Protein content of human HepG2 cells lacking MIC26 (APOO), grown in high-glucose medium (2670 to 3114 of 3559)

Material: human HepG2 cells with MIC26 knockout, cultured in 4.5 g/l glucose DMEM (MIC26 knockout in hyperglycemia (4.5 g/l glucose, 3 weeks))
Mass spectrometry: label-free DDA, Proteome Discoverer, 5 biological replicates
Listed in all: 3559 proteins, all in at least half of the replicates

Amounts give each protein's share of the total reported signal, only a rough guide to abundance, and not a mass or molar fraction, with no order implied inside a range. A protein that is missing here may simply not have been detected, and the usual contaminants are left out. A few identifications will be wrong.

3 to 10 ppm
symbol	protein_id	description
AAMP	Q13685	Angio-associated migratory cell protein
AAR2	Q9Y312	Protein AAR2 homolog
ABCB7	O75027	Iron-sulfur clusters transporter ABCB7, mitochondrial
ABCB8	Q9NUT2	Mitochondrial potassium channel ATP-binding subunit
ABCF3	Q9NUQ8	ATP-binding cassette sub-family F member 3
ABI2	Q9NYB9	Abl interactor 2
ABT1	Q9ULW3	Activator of basal transcription 1
ACAD10	Q6JQN1	Acyl-CoA dehydrogenase family member 10
ACOT13	Q9NPJ3	Acyl-coenzyme A thioesterase 13
ACOX3	O15254	Peroxisomal acyl-coenzyme A oxidase 3
ACP2	P11117	Lysosomal acid phosphatase
ADISSP	Q9GZN8	Adipose-secreted signaling protein
ADNP	Q9H2P0	Activity-dependent neuroprotector homeobox protein
ADO	Q96SZ5	2-aminoethanethiol dioxygenase
AGK	Q53H12	Acylglycerol kinase, mitochondrial
AGPAT1	Q99943	1-acyl-sn-glycerol-3-phosphate acyltransferase alpha
AJUBA	Q96IF1	LIM domain-containing protein ajuba
AKR1D1	P51857	Aldo-keto reductase family 1 member D1
ALDH1A2	O94788	Retinal dehydrogenase 2
ALDH1L1	O75891	Cytosolic 10-formyltetrahydrofolate dehydrogenase
ALG5	Q9Y673	Dolichyl-phosphate beta-glucosyltransferase
ALKBH5	Q6P6C2	RNA demethylase ALKBH5
AMACR	Q9UHK6	Alpha-methylacyl-CoA racemase
AMDHD2	Q9Y303	N-acetylglucosamine-6-phosphate deacetylase
ANKFY1	Q9P2R3	Rabankyrin-5
ANKLE2	Q86XL3	Ankyrin repeat and LEM domain-containing protein 2
AP1M2	Q9Y6Q5	AP-1 complex subunit mu-2
AP3M1	Q9Y2T2	AP-3 complex subunit mu-1
ARAP1	Q96P48	Arf-GAP with Rho-GAP domain, ANK repeat and PH domain-containing protein 1
ARF4	P18085	ADP-ribosylation factor 4
ARHGAP18	Q8N392	Rho GTPase-activating protein 18
ARHGEF10L	Q9HCE6	Rho guanine nucleotide exchange factor 10-like protein
ARHGEF7	Q14155	Rho guanine nucleotide exchange factor 7
ARID1B	Q8NFD5	AT-rich interactive domain-containing protein 1B
ARMC1	Q9NVT9	Armadillo repeat-containing protein 1
ARMC6	Q6NXE6	Armadillo repeat-containing protein 6
ARMCX3	Q9UH62	Armadillo repeat-containing X-linked protein 3
ARPC2	O15144	Actin-related protein 2/3 complex subunit 2
ARRB1	P49407	Beta-arrestin-1
ATAD2	Q6PL18	ATPase family AAA domain-containing protein 2
ATE1	O95260	Arginyl-tRNA--protein transferase 1
ATP6V0C	P27449	V-type proton ATPase 16 kDa proteolipid subunit c
ATP6V1C1	P21283	V-type proton ATPase subunit C 1
ATP7B	P35670	Copper-transporting ATPase 2
B4GALT1	P15291	Beta-1,4-galactosyltransferase 1
B4GAT1	O43505	Beta-1,4-glucuronyltransferase 1
BABAM2	Q9NXR7	BRISC and BRCA1-A complex member 2
BANF1	O75531	Barrier-to-autointegration factor
BCS1L	Q9Y276	Mitochondrial chaperone BCS1
BDH1	Q02338	D-beta-hydroxybutyrate dehydrogenase, mitochondrial
BDH2	Q9BUT1	Dehydrogenase/reductase SDR family member 6
BLOC1S3	Q6QNY0	Biogenesis of lysosome-related organelles complex 1 subunit 3
BST2	Q10589	Bone marrow stromal antigen 2
BZW2	Q9Y6E2	eIF5-mimic protein 1
C11orf68	Q9H3H3	UPF0696 protein C11orf68
CALCOCO2	Q13137	Calcium-binding and coiled-coil domain-containing protein 2
CAPG	P40121	Macrophage-capping protein
CAPNS1	P04632	Calpain small subunit 1
CASP7	P55210	Caspase-7
CBLL1	Q75N03	E3 ubiquitin-protein ligase Hakai
CBR4	Q8N4T8	3-oxoacyl-[acyl-carrier-protein] reductase
CCDC22	O60826	Coiled-coil domain-containing protein 22
CCN2	P29279	CCN family member 2
CCNK	O75909	Cyclin-K
CCNT1	O60563	Cyclin-T1
CCPG1	Q9ULG6	Cell cycle progression protein 1
CCS	O14618	Copper chaperone for superoxide dismutase
CD276	Q5ZPR3	CD276 antigen
CDC23	Q9UJX2	Cell division cycle protein 23 homolog
CDC42BPB	Q9Y5S2	Serine/threonine-protein kinase MRCK beta
CDC42EP1	Q00587	Cdc42 effector protein 1
CDH1	P12830	Cadherin-1
CDK2	P24941	Cyclin-dependent kinase 2
CDK5	Q00535	Cyclin-dependent kinase 5
CENPB	P07199	Major centromere autoantigen B
CHD1L	Q86WJ1	Chromodomain-helicase-DNA-binding protein 1-like
CHMP4A	Q9BY43	Charged multivesicular body protein 4a
CHMP5	Q9NZZ3	Charged multivesicular body protein 5
CHP1	Q99653	Calcineurin B homologous protein 1
CIAO2B	Q9Y3D0	Cytosolic iron-sulfur assembly component 2B
CLASP1	Q7Z460	CLIP-associating protein 1
CLMN	Q96JQ2	Calmin
CNOT2	Q9NZN8	CCR4-NOT transcription complex subunit 2
COG2	Q14746	Conserved oligomeric Golgi complex subunit 2
COPS6	Q7L5N1	COP9 signalosome complex subunit 6
CORO2A	Q92828	Coronin-2A
CP	P00450	Ceruloplasmin
CREB1	P16220	Cyclic AMP-responsive element-binding protein 1
CRELD1	Q96HD1	Protein disulfide isomerase CRELD1
CRIPT	Q9P021	Cysteine-rich PDZ-binding protein
CRNKL1	Q9BZJ0	Crooked neck-like protein 1
CSK	P41240	Tyrosine-protein kinase CSK
CSNK1A1	P48729	Casein kinase I isoform alpha
CSRP1	P21291	Cysteine and glycine-rich protein 1
CTNNAL1	Q9UBT7	Alpha-catulin
CTR9	Q6PD62	RNA polymerase-associated protein CTR9 homolog
CTSL	P07711	Procathepsin L
CUL1	Q13616	Cullin-1
CUL4A	Q13619	Cullin-4A
CUSTOS	Q96C57	Protein CUSTOS
CWC27	Q6UX04	Spliceosome-associated protein CWC27 homolog
CYP3A4	P08684	Cytochrome P450 3A4
CYP4F12	Q9HCS2	Cytochrome P450 4F12
CYRIB	Q9NUQ9	CYFIP-related Rac1 interactor B
DAAM1	Q9Y4D1	Disheveled-associated activator of morphogenesis 1
DAXX	Q9UER7	Death domain-associated protein 6
DCAF7	P61962	DDB1- and CUL4-associated factor 7
DDB2	Q92466	DNA damage-binding protein 2
DDX10	Q13206	Probable ATP-dependent RNA helicase DDX10
DDX19B	Q9UMR2	ATP-dependent RNA helicase DDX19B
DDX20	Q9UHI6	Probable ATP-dependent RNA helicase DDX20
DDX52	Q9Y2R4	Probable ATP-dependent RNA helicase DDX52
DDX55	Q8NHQ9	ATP-dependent RNA helicase DDX55
DENR	O43583	Density-regulated protein
DHRS1	Q96LJ7	Dehydrogenase/reductase SDR family member 1
DHRS7B	Q6IAN0	Dehydrogenase/reductase SDR family member 7B
DHX36	Q9H2U1	ATP-dependent DNA/RNA helicase DHX36
DHX37	Q8IY37	Probable ATP-dependent RNA helicase DHX37
DIAPH1	O60610	Protein diaphanous homolog 1
DICER1	Q9UPY3	Endoribonuclease Dicer
DMAC2L	Q99766	ATP synthase subunit s, mitochondrial
DNAJB12	Q9NXW2	DnaJ homolog subfamily B member 12
DNAJC13	O75165	DnaJ homolog subfamily C member 13
DOCK7	Q96N67	Dedicator of cytokinesis protein 7
EBAG9	O00559	Receptor-binding cancer antigen expressed on SiSo cells
ECE1	P42892	Endothelin-converting enzyme 1
EGFR	P00533	Epidermal growth factor receptor
EIF2B2	P49770	Translation initiation factor eIF2B subunit beta
EMC4	Q5J8M3	ER membrane protein complex subunit 4
ENSEMBL:ENSBTAP00000034412	ENSEMBL:ENSBTAP00000034412	(Bos taurus) similar to C4b-binding protein alpha chain
ENTPD5	O75356	Nucleoside diphosphate phosphatase ENTPD5
EPB41L5	Q9HCM4	Band 4.1-like protein 5
EPS15	P42566	Epidermal growth factor receptor substrate 15
EPS8	Q12929	Epidermal growth factor receptor kinase substrate 8
ERAP1	Q9NZ08	Endoplasmic reticulum aminopeptidase 1
ERGIC1	Q969X5	Endoplasmic reticulum-Golgi intermediate compartment protein 1
ESYT2	A0FGR8	Extended synaptotagmin-2
EXOC2	Q96KP1	Exocyst complex component 2
EXOC4	Q96A65	Exocyst complex component 4
EXOSC7	Q15024	Exosome complex component RRP42
EXOSC8	Q96B26	Exosome complex component RRP43
FAM151A	Q8WW52	Protein FAM151A
FAM50A	Q14320	Protein FAM50A
FARS2	O95363	Phenylalanine--tRNA ligase, mitochondrial
FAT1	Q14517	Protocadherin Fat 1
FECH	P22830	Ferrochelatase, mitochondrial
FER	P16591	Tyrosine-protein kinase Fer
FKBP14	Q9NWM8	Peptidyl-prolyl cis-trans isomerase FKBP14
FNBP4	Q8N3X1	Formin-binding protein 4
FOXP1	Q9H334	Forkhead box protein P1
FRAS1	Q86XX4	Extracellular matrix organizing protein FRAS1
FUCA1	P04066	Tissue alpha-L-fucosidase
FXR2	P51116	RNA-binding protein FXR2
GCC2	Q8IWJ2	GRIP and coiled-coil domain-containing protein 2
GDAP1	Q8TB36	Ganglioside-induced differentiation-associated protein 1
GGCT	O75223	Gamma-glutamylcyclotransferase
GGPS1	O95749	Geranylgeranyl pyrophosphate synthase
GLMN	Q92990	Glomulin
GLT8D1	Q68CQ7	Glycosyltransferase 8 domain-containing protein 1
GLYCTK	Q8IVS8	Glycerate kinase
GMFB	P60983	Glia maturation factor beta
GNA11	P29992	Guanine nucleotide-binding protein subunit alpha-11
GNAQ	P50148	Guanine nucleotide-binding protein G(q) subunit alpha
GOLIM4	O00461	Golgi integral membrane protein 4
GOLT1B	Q9Y3E0	Vesicle transport protein GOT1B
GON7	Q9BXV9	EKC/KEOPS complex subunit GON7
GPATCH4	Q5T3I0	G patch domain-containing protein 4
GPATCH8	Q9UKJ3	G patch domain-containing protein 8
GTF3C3	Q9Y5Q9	General transcription factor 3C polypeptide 3
GUF1	Q8N442	Translation factor GUF1, mitochondrial
HAAO	P46952	3-hydroxyanthranilate 3,4-dioxygenase
HACL1	Q9UJ83	2-hydroxyacyl-CoA lyase 1
HBS1L	Q9Y450	HBS1-like protein
HCCS	P53701	Holocytochrome c-type synthase
HEBP1	Q9NRV9	Heme-binding protein 1
HEBP2	Q9Y5Z4	Heme-binding protein 2
HELZ2	Q9BYK8	3'-5' exoribonuclease HELZ2
HIP1R	O75146	Huntingtin-interacting protein 1-related protein
HNF1A	P20823	Hepatocyte nuclear factor 1-alpha
HOOK3	Q86VS8	Protein Hook homolog 3
HS1BP3	Q53T59	HCLS1-binding protein 3
HSDL1	Q3SXM5	Inactive hydroxysteroid dehydrogenase-like protein 1
HSPA12A	O43301	Heat shock 70 kDa protein 12A
HYAL1	Q12794	Hyaluronidase-1
IGBP1	P78318	Immunoglobulin-binding protein 1
IL6ST	P40189	Interleukin-6 receptor subunit beta
INF2	Q27J81	Inverted formin-2
INSR	P06213	Insulin receptor
INTS3	Q68E01	Integrator complex subunit 3
INTS5	Q6P9B9	Integrator complex subunit 5
IPO7	O95373	Importin-7
ITGAV	P06756	Integrin alpha-V
ITGB5	P18084	Integrin beta-5
ITPKA	P23677	Inositol-trisphosphate 3-kinase A
ITPR2	Q14571	Inositol 1,4,5-trisphosphate-gated calcium channel ITPR2
ITSN2	Q9NZM3	Intersectin-2
KLC2	Q9H0B6	Kinesin light chain 2
KPNA1	P52294	Importin subunit alpha-5
L2HGDH	Q9H9P8	L-2-hydroxyglutarate dehydrogenase, mitochondrial
LDLR	P01130	Low-density lipoprotein receptor
LGALS2	P05162	Galectin-2
LGMN	Q99538	Legumain
LLGL1	Q15334	Lethal(2) giant larvae protein homolog 1
LMF2	Q9BU23	Lipase maturation factor 2
LONP2	Q86WA8	Lon protease homolog 2, peroxisomal
LRRC40	Q9H9A6	Leucine-rich repeat-containing protein 40
LRRFIP2	Q9Y608	Leucine-rich repeat flightless-interacting protein 2
LSG1	Q9H089	Large subunit GTPase 1 homolog
LSM1	O15116	U6 snRNA-associated Sm-like protein LSm1
LUC7L3	O95232	Luc7-like protein 3
LYPLA1	O75608	Acyl-protein thioesterase 1
MAGED2	Q9UNF1	Melanoma-associated antigen D2
MAGOHB	Q96A72	Protein mago nashi homolog 2
MALT1	Q9UDY8	Mucosa-associated lymphoid tissue lymphoma translocation protein 1
MAN2A1	Q16706	Alpha-mannosidase 2
MAP1S	Q66K74	Microtubule-associated protein 1S
MAP2K3	P46734	Dual specificity mitogen-activated protein kinase kinase 3
MAP7D2	Q96T17	MAP7 domain-containing protein 2
MAX	P61244	Protein max
MBD3	O95983	Methyl-CpG-binding domain protein 3
MCAM	P43121	Cell surface glycoprotein MUC18
MCM3AP	O60318	Germinal-center associated nuclear protein
MCTS1	Q9ULC4	Malignant T-cell-amplified sequence 1
MDN1	Q9NU22	Midasin
MED1	Q15648	Mediator of RNA polymerase II transcription subunit 1
MED20	Q9H944	Mediator of RNA polymerase II transcription subunit 20
MGAT2	Q10469	Alpha-1,6-mannosyl-glycoprotein 2-beta-N-acetylglucosaminyltransferase
MGMT	P16455	Methylated-DNA--protein-cysteine methyltransferase
MINPP1	Q9UNW1	Multiple inositol polyphosphate phosphatase 1
MMS19	Q96T76	MMS19 nucleotide excision repair protein homolog
MPG	P29372	DNA-3-methyladenine glycosylase
MPI	P34949	Mannose-6-phosphate isomerase
MPV17L	Q2QL34	Mpv17-like protein
MRPL30	Q8TCC3	Large ribosomal subunit protein uL30m
MRPL58	Q14197	Large ribosomal subunit protein mL62
MRPS11	P82912	Small ribosomal subunit protein uS11m
MRPS21	P82921	Small ribosomal subunit protein bS21m
MTA2	O94776	Metastasis-associated protein MTA2
MTCH1	Q9NZJ7	Mitochondrial carrier homolog 1
MTIF2	P46199	Translation initiation factor IF-2, mitochondrial
MYADM	Q96S97	Myeloid-associated differentiation marker
MYL6B	P14649	Myosin light chain 6B
MYLK	Q15746	Myosin light chain kinase, smooth muscle
NAA30	Q147X3	N-alpha-acetyltransferase 30
NAGK	Q9UJ70	N-acetyl-D-glucosamine kinase
NAGLU	P54802	Alpha-N-acetylglucosaminidase
NCAPD2	Q15021	Condensin complex subunit 1
NCOA4	Q13772	Nuclear receptor coactivator 4
NCOR1	O75376	Nuclear receptor corepressor 1
NCR3LG1	Q68D85	Natural cytotoxicity triggering receptor 3 ligand 1
NDUFAF3	Q9BU61	NADH dehydrogenase [ubiquinone] 1 alpha subcomplex assembly factor 3
NDUFAF5	Q5TEU4	Arginine-hydroxylase NDUFAF5, mitochondrial
NEK9	Q8TD19	Serine/threonine-protein kinase Nek9
NELFB	Q8WX92	Negative elongation factor B
NFAT5	O94916	Nuclear factor of activated T-cells 5
NHP2	Q9NX24	H/ACA ribonucleoprotein complex subunit 2
NIFK	Q9BYG3	MKI67 FHA domain-interacting nucleolar phosphoprotein
NINJ1	Q92982	Ninjurin-1
NIPSNAP3A	Q9UFN0	Protein NipSnap homolog 3A
NLE1	Q9NVX2	Notchless protein homolog 1
NLN	Q9BYT8	Neurolysin, mitochondrial
NOL11	Q9H8H0	Nucleolar protein 11
NRBP1	Q9UHY1	Nuclear receptor-binding protein
NSA2	O95478	Ribosome biogenesis protein NSA2 homolog
NT5DC1	Q5TFE4	5'-nucleotidase domain-containing protein 1
NT5DC3	Q86UY8	5'-nucleotidase domain-containing protein 3
NUBP1	P53384	Cytosolic Fe-S cluster assembly factor NUBP1
NUP42	O15504	Nucleoporin NUP42
NUP58	Q9BVL2	Nucleoporin p58/p45
NUP85	Q9BW27	Nuclear pore complex protein Nup85
OGFOD1	Q8N543	Prolyl 3-hydroxylase OGFOD1
OGT	O15294	UDP-N-acetylglucosamine--peptide N-acetylglucosaminyltransferase 110 kDa subunit
PDCD4	Q53EL6	Programmed cell death protein 4
PDPK1	O15530	3-phosphoinositide-dependent protein kinase 1
PGPEP1	Q9NXJ5	Pyroglutamyl-peptidase 1
PHC3	Q8NDX5	Polyhomeotic-like protein 3
PHF10	Q8WUB8	PHD finger protein 10
PHF3	Q92576	PHD finger protein 3
PI4K2A	Q9BTU6	Phosphatidylinositol 4-kinase type 2-alpha
PIH1D1	Q9NWS0	PIH1 domain-containing protein 1
PIP4K2C	Q8TBX8	Phosphatidylinositol 5-phosphate 4-kinase type-2 gamma
PITHD1	Q9GZP4	PITH domain-containing protein 1
PKP4	Q99569	Plakophilin-4
PLAA	Q9Y263	Phospholipase A-2-activating protein
PLD1	Q13393	Phospholipase D1
PML	P29590	Protein PML
PNKP	Q96T60	Bifunctional polynucleotide phosphatase/kinase
PNP	P00491	Purine nucleoside phosphorylase
POGLUT1	Q8NBL1	Protein O-glucosyltransferase 1
POLG	P54098	DNA polymerase subunit gamma-1
POLR2H	P52434	DNA-directed RNA polymerases I, II, and III subunit RPABC3
POM121	Q96HA1	Nuclear envelope pore membrane protein POM 121
POP7	O75817	Ribonuclease P protein subunit p20
POU2F1	P14859	POU domain, class 2, transcription factor 1
PPCS	Q9HAB8	Phosphopantothenate--cysteine ligase
PPIL3	Q9H2H8	Peptidyl-prolyl cis-trans isomerase-like 3
PPM1A	P35813	Protein phosphatase 1A
PPME1	Q9Y570	Protein phosphatase methylesterase 1
PPOX	P50336	Protoporphyrinogen oxidase
PPP1R14B	Q96C90	Protein phosphatase 1 regulatory subunit 14B
PPP1R21	Q6ZMI0	Protein phosphatase 1 regulatory subunit 21
PPP3CA	Q08209	Protein phosphatase 3 catalytic subunit alpha
PPWD1	Q96BP3	Peptidylprolyl isomerase domain and WD repeat-containing protein 1
PROX1	Q92786	Prospero homeobox protein 1
PRPF38B	Q5VTL8	Pre-mRNA-splicing factor 38B
PRPS1	P60891	Ribose-phosphate pyrophosphokinase 1
PRPS2	P11908	Ribose-phosphate pyrophosphokinase 2
PSMB3	P49720	Proteasome subunit beta type-3
PSMD5	Q16401	26S proteasome non-ATPase regulatory subunit 5
PSMG1	O95456	Proteasome assembly chaperone 1
PTPRF	P10586	Receptor-type tyrosine-protein phosphatase F
PURB	Q96QR8	Transcriptional regulator protein Pur-beta
Q1RMK2	Q1RMK2	(Bos taurus) IGHM protein
RAB13	P51153	Ras-related protein Rab-13
RAB2B	Q8WUD1	Ras-related protein Rab-2B
RAB3GAP1	Q15042	Rab3 GTPase-activating protein catalytic subunit
RAB4A	P20338	Ras-related protein Rab-4A
RAB9A	P51151	Ras-related protein Rab-9A
RABEPK	Q7Z6M1	Rab9 effector protein with kelch motifs
RABL6	Q3YEC7	Rab-like protein 6
RBFOX2	O43251	RNA binding protein fox-1 homolog 2
RCL1	Q9Y2P8	RNA 3'-terminal phosphate cyclase-like protein
RCN2	Q14257	Reticulocalbin-2
RNF13	O43567	E3 ubiquitin-protein ligase RNF13
RNF213	Q63HN8	E3 ubiquitin-protein ligase RNF213
RNGTT	O60942	mRNA-capping enzyme
RO60	P10155	RNA-binding protein RO60
ROCK1	Q13464	Rho-associated protein kinase 1
RPS4Y1	P22090	Small ribosomal subunit protein eS4, Y isoform 1
RPUSD3	Q6P087	Mitochondrial mRNA pseudouridine synthase RPUSD3
RRP1B	Q14684	Ribosomal RNA processing protein 1 homolog B
RSF1	Q96T23	Remodeling and spacing factor 1
RTRAF	Q9Y224	RNA transcription, translation and transport factor protein
SAMD1	Q6SPF0	Sterile alpha motif domain-containing protein 1
SAMM50	Q9Y512	Sorting and assembly machinery component 50 homolog
SAP30BP	Q9UHR5	SAP30-binding protein
SCAF1	Q9H7N4	Splicing factor, arginine/serine-rich 19
SDC2	P34741	Syndecan-2
SDR39U1	Q9NRG7	Epimerase family protein SDR39U1
SEC61A1	P61619	Protein transport protein Sec61 subunit alpha isoform 1
SEPTIN6	Q14141	Septin-6
SEPTIN8	Q92599	Septin-8
SETD1A	O15047	Histone-lysine N-methyltransferase SETD1A
SEZ6L2	Q6UXD5	Seizure 6-like protein 2
SGPL1	O95470	Sphingosine-1-phosphate lyase 1
SH3BP1	Q9Y3L3	SH3 domain-binding protein 1
SHOC2	Q9UQ13	Leucine-rich repeat protein SHOC-2
SIRT3	Q9NTG7	NAD-dependent protein deacetylase sirtuin-3, mitochondrial
SKIC8	Q9GZS3	Superkiller complex protein 8
SLC1A4	P43007	Neutral amino acid transporter A
SLC25A15	Q9Y619	Mitochondrial ornithine transporter 1
SLC26A6	Q9BXS9	Solute carrier family 26 member 6
SLC2A3	P11169	Solute carrier family 2, facilitated glucose transporter member 3
SLC35F6	Q8N357	Solute carrier family 35 member F6
SLC7A1	P30825	High affinity cationic amino acid transporter 1
SLX9	Q9NSI2	Ribosome biogenesis protein SLX9 homolog
SMAD3	P84022	Mothers against decapentaplegic homolog 3
SMAD5	Q99717	Mothers against decapentaplegic homolog 5
SMARCA2	P51531	SWI/SNF-related matrix-associated actin-dependent regulator of chromatin subfamily A member 2
SMARCB1	Q12824	SWI/SNF-related matrix-associated actin-dependent regulator of chromatin subfamily B member 1
SMC4	Q9NTJ3	Structural maintenance of chromosomes protein 4
SMG1	Q96Q15	Serine/threonine-protein kinase SMG1
SMIM20	Q8N5G0	Small integral membrane protein 20
SNX12	Q9UMY4	Sorting nexin-12
SNX30	Q5VWJ9	Sorting nexin-30
SOX9	P48436	Transcription factor SOX-9
SP3	Q02447	Transcription factor Sp3
STAM	Q92783	Signal transducing adapter molecule 1
STEAP3	Q658P3	Metalloreductase STEAP3
STK11IP	Q8N1F8	Serine/threonine-protein kinase 11-interacting protein
STRN4	Q9NRL3	Striatin-4
STX10	O60499	Syntaxin-10
STX12	Q86Y82	Syntaxin-12
STX16	O14662	Syntaxin-16
STX5	Q13190	Syntaxin-5
STX6	O43752	Syntaxin-6
STXBP4	Q6ZWJ1	Syntaxin-binding protein 4
SUGP1	Q8IWZ8	SURP and G-patch domain-containing protein 1
SULT1C2	O00338	Sulfotransferase 1C2
SYF2	O95926	Pre-mRNA-splicing factor SYF2
SYNE2	Q8WXH0	Nesprin-2
SYNE3	Q6ZMZ3	Nesprin-3
SYNJ2BP	P57105	Synaptojanin-2-binding protein
TAF4	O00268	Transcription initiation factor TFIID subunit 4
TAF5	Q15542	Transcription initiation factor TFIID subunit 5
TAF8	Q7Z7C8	Transcription initiation factor TFIID subunit 8
TAX1BP3	O14907	Tax1-binding protein 3
TBC1D4	O60343	TBC1 domain family member 4
TBCD	Q9BTW9	Tubulin-specific chaperone D
TBCE	Q15813	Tubulin-specific chaperone E
TBL1XR1	Q9BZK7	F-box-like/WD repeat-containing protein TBL1XR1
TCF20	Q9UGU0	Transcription factor 20
TEX10	Q9NXF1	Testis-expressed protein 10
TFB2M	Q9H5Q4	Dimethyladenosine transferase 2, mitochondrial
TFCP2	Q12800	Alpha-globin transcription factor CP2
TGFBI	Q15582	Transforming growth factor-beta-induced protein ig-h3
TGFBR2	P37173	TGF-beta receptor type-2
THOC5	Q13769	THO complex subunit 5
TIMM17B	O60830	Mitochondrial import inner membrane translocase subunit Tim17-B
TIMM23	O14925	Mitochondrial import inner membrane translocase subunit Tim23
TMEM201	Q5SNT2	Transmembrane protein 201
TMUB1	Q9BVT8	Transmembrane and ubiquitin-like domain-containing protein 1
TNFRSF10B	O14763	Tumor necrosis factor receptor superfamily member 10B
TNS2	Q63HR2	Tensin-2
TOP2B	Q02880	DNA topoisomerase 2-beta
TP53RK	Q96S44	EKC/KEOPS complex subunit TP53RK
TRIM33	Q9UPN9	E3 ubiquitin-protein ligase TRIM33
TRIM56	Q9BRZ2	E3 ubiquitin-protein ligase TRIM56
TRIP10	Q15642	Cdc42-interacting protein 4
TRIP11	Q15643	Thyroid receptor-interacting protein 11
TRMT10C	Q7L0Y3	tRNA methyltransferase 10 homolog C
TRMT11	Q7Z4G4	tRNA (guanine(10)-N(2))-methyltransferase TRMT11
TRMT5	Q32P41	tRNA (guanine(37)-N(1))-methyltransferase
TRMT6	Q9UJA5	tRNA (adenine(58)-N(1))-methyltransferase non-catalytic subunit TRM6
TRNT1	Q96Q11	CCA tRNA nucleotidyltransferase 1, mitochondrial
TRRAP	Q9Y4A5	Transformation/transcription domain-associated protein
TSPYL1	Q9H0U9	Testis-specific Y-encoded-like protein 1
TUBGCP3	Q96CW5	Gamma-tubulin complex component 3
U2AF1	Q01081	Splicing factor U2AF 35 kDa subunit
UBA5	Q9GZZ9	Ubiquitin-like modifier-activating enzyme 5
UBAP2	Q5T6F2	Ubiquitin-associated protein 2
UBL7	Q96S82	Ubiquitin-like protein 7
UBLCP1	Q8WVY7	Ubiquitin-like domain-containing CTD phosphatase 1
UBQLN4	Q9NRR5	Ubiquilin-4
UCHL3	P15374	Ubiquitin carboxyl-terminal hydrolase isozyme L3
UHRF1	Q96T88	E3 ubiquitin-protein ligase UHRF1
USP11	P51784	Ubiquitin carboxyl-terminal hydrolase 11
USP15	Q9Y4E8	Ubiquitin carboxyl-terminal hydrolase 15
USP19	O94966	Ubiquitin carboxyl-terminal hydrolase 19
VMP1	Q96GC9	Vacuole membrane protein 1
VPS29	Q9UBQ0	Vacuolar protein sorting-associated protein 29
VTI1B	Q9UEU0	Vesicle transport through interaction with t-SNAREs homolog 1B
WARS2	Q9UGM6	Tryptophan--tRNA ligase, mitochondrial
WASHC2A	Q641Q2	WASH complex subunit 2A
WASL	O00401	Actin nucleation-promoting factor WASL
WDR81	Q562E7	WD repeat-containing protein 81
WDR91	A4D1P6	WD repeat-containing protein 91
WIPF2	Q8TF74	WAS/WASL-interacting protein family member 2
XPOT	O43592	Exportin-T
YKT6	O15498	Synaptobrevin homolog YKT6
YY1	P25490	Transcriptional repressor protein YY1
ZC3H15	Q8WU90	Zinc finger CCCH domain-containing protein 15
ZCCHC17	Q9NP64	Zinc finger CCHC domain-containing protein 17
ZNF346	Q9UL40	Zinc finger protein 346
ZPR1	O75312	Zinc finger protein ZPR1